# Canis lupus ERP29 – Endoplasmic reticulum protein 29

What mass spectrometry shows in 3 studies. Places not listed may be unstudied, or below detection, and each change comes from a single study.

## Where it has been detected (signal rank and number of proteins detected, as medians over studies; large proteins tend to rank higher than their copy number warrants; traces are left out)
  endothelial colony-forming cells | rank 890 of 7200 (1 study)
  SI-6 cells (Canis lupus familiaris with Influenza A virus) | rank 720 of 1300 (1 study)
  MDCK cells (Canis lupus familiaris with Influenza A virus) | rank 750 of 1300 (1 study)

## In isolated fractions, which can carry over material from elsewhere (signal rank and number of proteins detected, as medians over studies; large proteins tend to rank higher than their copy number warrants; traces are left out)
  ileum, mucus | rank 520 of 3100 (1 study)
  duodenum, mucus | rank 540 of 3300 (1 study)
  distal colon, mucus | rank 610 of 3600 (1 study)
  jejunum, mucus | rank 600 of 3500 (1 study)
  proximal colon, mucus | rank 580 of 3200 (1 study)
  cecum, mucus | rank 620 of 2700 (1 study)